== Cavia porcellus S100B – Protein S100 ==

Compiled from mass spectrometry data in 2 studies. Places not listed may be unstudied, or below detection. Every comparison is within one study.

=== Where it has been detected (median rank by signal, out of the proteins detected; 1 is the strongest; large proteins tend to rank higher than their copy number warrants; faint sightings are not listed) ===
* cochlea  #170 of 1300 (1 study)
* sclera  #2300 of 6100 (1 study)
* retina  #3000 of 6600 (1 study)
* choroid  #4000 of 6700 (1 study)